# Methylthioribose-1-phosphate isomerase (MRI1), Bos taurus [Q2NL31]

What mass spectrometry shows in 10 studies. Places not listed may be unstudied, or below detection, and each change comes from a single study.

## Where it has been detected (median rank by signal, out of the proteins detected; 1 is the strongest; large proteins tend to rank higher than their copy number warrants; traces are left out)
liver — #260 of 720 (1 study)
rumen epithelium — #1400 of 3000 (1 study)
sperm — #1400 of 2500 (1 study)
arcuate nucleus — #1800 of 4300 (1 study)
testis — #1800 of 4400 (1 study)
kidney — #2000 of 5200 (1 study)
MDBK cells (Bos taurus with Caprine alphaherpesvirus 1) — #1600 of 3100 (1 study)
MDBK cells — #1600 of 3100 (1 study)
myoblasts — #2000 of 4800 (1 study)
submandibular gland — #1700 of 3100 (1 study)
anterior pituitary — #2600 of 3800 (1 study)